# Cyb5b Cytochrome b5 type B in Rattus norvegicus

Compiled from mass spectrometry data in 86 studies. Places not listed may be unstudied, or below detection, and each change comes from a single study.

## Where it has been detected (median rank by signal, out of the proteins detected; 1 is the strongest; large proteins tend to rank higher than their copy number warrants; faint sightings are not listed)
- glomerulus: rank 310 of 6200 (1 study)
- kidney tubules: rank 310 of 5900 (1 study)
- intestinal fluid: rank 94 of 480 (1 study)
- left ventricle: rank 500 of 5400 (1 study)
- right ventricle: rank 580 of 5300 (1 study)
- medial amygdala: rank 550 of 4500 (1 study)
- INS-1 cells: rank 580 of 5000 (1 study)
- PC12 cells: rank 570 of 3600 (1 study)
- right atrium: rank 750 of 5700 (1 study)
- left atrium: rank 780 of 5600 (1 study)
- cortical neurons: rank 810 of 4700 (1 study)
- cerebral cortex: rank 750 of 3900 (1 study)
- RCS cells: rank 790 of 3400 (1 study)
- bone marrow mesenchymal stromal cells: rank 1200 of 7300 (1 study)
- spermatocytes: rank 940 of 4300 (1 study)
- heart left ventricle: rank 870 of 3300 (4 studies, 390 to 2300)
- Sertoli cells: rank 1000 of 4400 (1 study)
- NR8383 macrophages: rank 600 of 1300 (1 study)
- cerebellar white matter: rank 1200 of 4900 (1 study)
- spermatids: rank 1100 of 4200 (1 study)
- liver: rank 930 of 3000 (12 studies, middle half 820 to 1000)
- kidney: rank 1100 of 4000 (6 studies, 590 to 1800)
- spinal dorsal horn: rank 740 of 1700 (1 study)
- heart: rank 830 of 2100 (11 studies, middle half 620 to 980)
- hippocampus: rank 1300 of 4400 (6 studies, 630 to 4400)
- C6 cells: rank 730 of 1300 (1 study)
- nucleus accumbens: rank 1500 of 5900 (2 studies, 1000 to 2000)
- cerebellum molecular layer: rank 1400 of 5100 (1 study)
- cultured neuronal cells: rank 1700 of 6300 (1 study)
- spinal cord: rank 1600 of 5500 (4 studies, 820 to 1700)
- prostate: rank 1400 of 3900 (1 study)
- astrocytes: rank 1400 of 3700 (1 study)
- heart ventricle: rank 1100 of 2100 (1 study)
- cardiomyocytes: rank 1500 of 4000 (3 studies, 1200 to 1800)
- lateral septum: rank 1500 of 3800 (1 study)
- colon: rank 1100 of 1800 (1 study)
- thymus: rank 1600 of 3800 (1 study)
- submandibular gland: rank 1900 of 4700 (1 study)
- INS-1 832/13 cells: rank 1600 of 3200 (1 study)
- cardiomyocyte-neuron co-culture: rank 1400 of 2500 (1 study)
- lung: rank 2500 of 7600 (2 studies, 1800 to 3200)
- brain: rank 1600 of 3300 (8 studies, middle half 1500 to 1800)
- ovary: rank 1400 of 2400 (1 study)
- primary hepatocytes: rank 1400 of 2200 (1 study)
- cardiac fibroblasts: rank 1600 of 2800 (1 study)
- frontal cortex: rank 2300 of 5800 (2 studies, 1100 to 3500)
- testis: rank 1700 of 3000 (4 studies, 950 to 2000)
- skeletal muscle: rank 1800 of 3400 (1 study)
- neocortex: rank 1800 of 3300 (1 study)
- atrial cardiomyocytes: rank 2100 of 4400 (1 study)
- medial prefrontal cortex: rank 2400 of 4500 (1 study)
- NR8383 cells: rank 2200 of 3700 (2 studies, 620 to 3800)
- primitive heart tube: rank 3500 of 7100 (1 study)
- INS-1E cells: rank 4200 of 10000 (1 study)
- heart primordium: rank 4800 of 7200 (1 study)

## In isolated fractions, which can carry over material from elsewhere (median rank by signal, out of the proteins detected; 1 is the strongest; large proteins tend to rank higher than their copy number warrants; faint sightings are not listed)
- L6 myoblasts, membranes: rank 480 of 6200 (1 study)
- liver, microsomes: rank 510 of 5400 (1 study)
- brain, synaptic vesicles: rank 480 of 3200 (1 study)
- spermatids, manchette: rank 440 of 1700 (1 study)
- INS-1E cells, membranes: rank 2000 of 9300 (1 study)

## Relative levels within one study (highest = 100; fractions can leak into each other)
- left ventricle 100, right ventricle 77, right atrium 47, left atrium 44
- heart 100, kidney 90, liver 61, brain 60, down to spleen 14
- kidney 100, testis 49, lung 21, skeletal muscle 20
- angiotumoroids 100, microvascular fragment spheroids 70, tumor cell spheroids 40
- fractions of INS-1E cells: membranes 100, nucleus 56, whole 39

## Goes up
- angiotumoroid (tumor cells plus microvascular fragments) vs tumor cell spheroid [angiotumoroids of primary rat breast tumor cells co-cultured with adipose-derived microvascular fragments in low-attachment culture vs spheroids of primary rat breast tumor cells grown in low-attachment culture]: 2.2-fold (n=4)

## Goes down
- 3 days of differentiation vs undifferentiated myoblasts [membrane-enriched fraction of rat L6 myoblast cell line differentiated into myotubes]: 1.5-fold (n=3)
- 7-day myotubes vs undifferentiated myoblasts [membrane-enriched fraction of rat L6 myoblast cell line differentiated into myotubes]: 2.3-fold (n=3)
- Tbx18 transduction vs GFP transduction [neonatal rat ventricular myocytes in culture]: 1.4-fold (n=5)

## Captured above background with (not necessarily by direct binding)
- UV crosslinking vs no UV, after pacSph labelling [streptavidin pull-downs of pacSph-labelled sphingolipid-protein complexes from Sgpl1-knockout rat Ins1E cells]: 5.6-fold (n=4, technical repeats)

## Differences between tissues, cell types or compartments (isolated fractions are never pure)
- synaptic vesicle fraction vs synaptosome fraction [Rattus norvegicus brain]: 11-fold lower (n=3)
- kidney vs lung [Rattus norvegicus]: 3.9-fold higher (n=8, technical repeats)
- left atrium vs left ventricle [heart tissue of rats]: 2.2-fold lower (n=3)
- lung vs kidney [Rattus norvegicus]: 5-fold lower (n=4)
- right atrium vs right ventricle [heart tissue of rats]: 1.6-fold lower (n=3)
- skeletal muscle vs heart [Rattus norvegicus]: 3.7-fold lower (n=8, technical repeats)
- leg muscle vs kidney [Rattus norvegicus]: 4.6-fold lower (n=4)
- testis vs liver, both fresh frozen [Rattus norvegicus]: 3.9-fold lower (n=4)
- testis vs kidney [Rattus norvegicus]: 2-fold lower (n=4)